## Lebercilin (LCA5) interactome in TTC30B knockout human HEK293T cells, compared with a RAF1 control bait

TTC30B is one of two paralogous subunits of intraflagellar transport complex B. The other paralogue, TTC30A, is thought to compensate when it is missing. Strep/FLAG-tagged lebercilin (LCA5), a ciliary protein that binds IFT complexes, was expressed in a CRISPR/Cas9 TTC30B knockout clone of HEK293T cells and purified on Strep-Tactin. Tagged RAF1 in the same cells gave the nonspecific background.

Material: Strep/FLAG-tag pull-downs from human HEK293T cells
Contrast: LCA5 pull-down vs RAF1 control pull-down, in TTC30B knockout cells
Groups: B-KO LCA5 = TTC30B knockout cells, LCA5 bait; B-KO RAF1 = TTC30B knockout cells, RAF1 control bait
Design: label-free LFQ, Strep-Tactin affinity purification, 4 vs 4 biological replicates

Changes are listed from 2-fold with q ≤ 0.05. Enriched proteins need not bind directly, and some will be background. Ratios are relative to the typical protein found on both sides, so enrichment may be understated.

Of 1910 proteins compared, 96 were enriched.

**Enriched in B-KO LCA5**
Lebercilin (LCA5)	6800×, 4/4 agree
Intraflagellar transport protein 57 homolog (IFT57)	1500×, 4/4 agree
Intraflagellar transport protein 172 homolog (IFT172)	1400×, 4/4 agree
Intraflagellar transport protein 81 homolog (IFT81)	820×, 4/4 agree
Intraflagellar transport protein 46 homolog (IFT46)	530×, 4/4 agree
Intraflagellar transport protein 74 homolog (IFT74)	350×, 4/4 agree
Muskelin (MKLN1)	230×, 4/4 agree
TRAF3-interacting protein 1 (TRAF3IP1)	230×, 4/4 agree
Intraflagellar transport protein 22 homolog (IFT22)	220×, 4/4 agree
Intraflagellar transport protein 56 (IFT56)	140×, 4/4 agree
Glucose-induced degradation protein 8 homolog (GID8)	120×, 4/4 agree
von Willebrand factor A domain-containing protein 8 (VWA8)	110×, 4/4 agree
Armadillo repeat-containing protein 8 (ARMC8)	74×, 4/4 agree
E3 ubiquitin-protein transferase RMND5A (RMND5A)	61×, 4/4 agree
Ran-binding protein 10 (RANBP10)	56×, 4/4 agree
Intraflagellar transport protein 27 homolog (IFT27)	54×, 4/4 agree
Intraflagellar transport protein 25 homolog (IFT25)	49×, 4/4 agree
Dynein light chain 1, cytoplasmic (DYNLL1)	45×, 4/4 agree
Dynein light chain 2, cytoplasmic (DYNLL2)	43×, 4/4 agree
WD repeat-containing protein 19 (WDR19)	40×, 4/4 agree
Elongin-A (ELOA)	38×, 4/4 agree
Ran-binding protein 9 (RANBP9)	35×, 4/4 agree
E3 ubiquitin-protein transferase MAEA (MAEA)	31×, 4/4 agree
WD repeat-containing protein 26 (WDR26)	12×, 4/4 agree
Intraflagellar transport protein 140 homolog (IFT140)	11×, 4/4 agree
Serine/threonine-protein phosphatase PGAM5, mitochondrial (PGAM5)	7.9×, 4/4 agree
Centrosomal protein of 170 kDa (CEP170)	7.4×, 4/4 agree
Casein kinase II subunit alpha (CSNK2A1/CSNK2A3)	6.4×, 4/4 agree
Serine protease HTRA2, mitochondrial (HTRA2)	5.9×, 4/4 agree
Acetyl-CoA carboxylase 1 (ACACA)	5.8×, 4/4 agree
Kinesin-like protein KIF7 (KIF7)	5.3×, 4/4 agree
Mid1-interacting protein 1 (MID1IP1)	5×, 4/4 agree
Casein kinase II subunit alpha' (CSNK2A2)	4.8×, 4/4 agree
Acyl-CoA dehydrogenase family member 11 (ACAD11)	4.7×, 4/4 agree
Casein kinase II subunit beta (CSNK2B)	4.7×, 4/4 agree
Kelch-like ECH-associated protein 1 (KEAP1)	4.6×, 4/4 agree
Procollagen galactosyltransferase 1 (COLGALT1)	3.3×, 4/4 agree
Multifunctional procollagen lysine hydroxylase and glycosyltransferase LH3 (PLOD3)	3.1×, 4/4 agree
Mitochondrial intermediate peptidase (MIPEP)	2.7×, 3/3 agree
Small ribosomal subunit protein uS10m (MRPS10)	2.6×, 4/4 agree
Small ribosomal subunit protein uS17m (MRPS17)	2.5×, 4/4 agree
Small ribosomal subunit protein uS9m (MRPS9)	2.5×, 4/4 agree
Small ribosomal subunit protein uS3m (MRPS24)	2.5×, 2/2 agree
Large ribosomal subunit protein eL18 (RPL18)	2.5×, 4/4 agree
Importin subunit alpha-7 (KPNA6)	2.5×, 2/2 agree
Small ribosomal subunit protein uS5m (MRPS5)	2.5×, 4/4 agree
Ubiquitin carboxyl-terminal hydrolase 9X (USP9X)	2.5×, 4/4 agree
Small ribosomal subunit protein mS29 (DAP3)	2.4×, 4/4 agree
Protein KRI1 homolog (KRI1)	2.4×, 4/4 agree
Small ribosomal subunit protein mS35 (MRPS35)	2.4×, 4/4 agree
Small ribosomal subunit protein uS2m (MRPS2)	2.4×, 4/4 agree
Small ribosomal subunit protein mS26 (MRPS26)	2.4×, 4/4 agree
Small ribosomal subunit protein mS23 (MRPS23)	2.4×, 4/4 agree
Small ribosomal subunit protein mS33 (MRPS33)	2.3×, 4/4 agree
Large ribosomal subunit protein uL1 (RPL10A)	2.3×, 4/4 agree
Procollagen-lysine,2-oxoglutarate 5-dioxygenase 1 (PLOD1)	2.3×, 4/4 agree
Large ribosomal subunit protein uL2 (RPL8)	2.3×, 4/4 agree
Large ribosomal subunit protein eL32 (RPL32)	2.3×, 4/4 agree
Small ribosomal subunit protein mS34 (MRPS34)	2.3×, 4/4 agree
Small ribosomal subunit protein uS14m (MRPS14)	2.3×, 4/4 agree
Large ribosomal subunit protein uL11 (RPL12)	2.3×, 4/4 agree
Large ribosomal subunit protein uL22 (RPL17)	2.3×, 4/4 agree
Small ribosomal subunit protein bS21m (MRPS21)	2.3×, 4/4 agree
Small ribosomal subunit protein mS22 (MRPS22)	2.2×, 4/4 agree
Small ribosomal subunit protein bS1m (MRPS28)	2.2×, 4/4 agree
Small ribosomal subunit protein uS11m (MRPS11)	2.2×, 4/4 agree
Large ribosomal subunit protein eL21 (RPL21)	2.2×, 4/4 agree
Small ribosomal subunit protein mS31 (MRPS31)	2.2×, 4/4 agree
Small ribosomal subunit protein mS25 (MRPS25)	2.2×, 4/4 agree
Small ribosomal subunit protein mS39 (PTCD3)	2.2×, 4/4 agree
Large ribosomal subunit protein uL3 (RPL3)	2.2×, 4/4 agree
Small ribosomal subunit protein uS5 (RPS2)	2.1×, 4/4 agree
Large ribosomal subunit protein uL4 (RPL4)	2.1×, 4/4 agree
Large ribosomal subunit protein uL13 (RPL13A)	2.1×, 4/4 agree
Large ribosomal subunit protein eL20 (RPL18A)	2.1×, 4/4 agree
Small ribosomal subunit protein eS25 (RPS25)	2.1×, 4/4 agree
Small ribosomal subunit protein uS7m (MRPS7)	2.1×, 4/4 agree
Large ribosomal subunit protein eL36 (RPL36)	2.1×, 4/4 agree
Large ribosomal subunit protein uL29 (RPL35)	2.1×, 4/4 agree
Small ribosomal subunit protein uS19 (RPS15)	2.1×, 4/4 agree
Large ribosomal subunit protein eL13 (RPL13)	2.1×, 4/4 agree
Large ribosomal subunit protein uL18 (RPL5)	2×, 4/4 agree
Large ribosomal subunit protein eL30 (RPL30)	2×, 4/4 agree
Small ribosomal subunit protein eS12 (RPS12)	2×, 4/4 agree
Large ribosomal subunit protein eL27 (RPL27)	2×, 4/4 agree
Small ribosomal subunit protein uS13 (RPS18)	2×, 4/4 agree
Serine/arginine-rich splicing factor 5 (SRSF5)	2×, 4/4 agree

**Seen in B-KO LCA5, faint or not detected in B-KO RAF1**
Clusterin-associated protein 1 (CLUAP1)	4/4 replicates
Zinc finger protein RFP (TRIM27)	4/4 replicates
WD repeat-containing protein 35 (WDR35)	4/4 replicates
E3 ubiquitin-protein ligase TRAF7 (TRAF7)	4/4 replicates
Microtubule nucleation factor SSNA1 (SSNA1)	4/4 replicates
NK-tumor recognition protein (NKTR)	4/4 replicates
Glucose-induced degradation protein 4 homolog (GID4)	4/4 replicates
Tetratricopeptide repeat protein 21B (TTC21B)	4/4 replicates
Band 4.1-like protein 5 (EPB41L5)	4/4 replicates

IFT-B subunits remain strongly co-purified with LCA5 in the absence of TTC30B. TTC30B (IFT70B) itself is not detected, as expected for the knockout. IFT-A components (WDR19, WDR35, TTC21B, IFT140) and the CTLH ubiquitin ligase complex (GID8, MKLN1, RMND5A, ARMC8, MAEA, RANBP9, RANBP10, WDR26, GID4) are also enriched. The knockout is a single clone, so clone-specific differences cannot be excluded.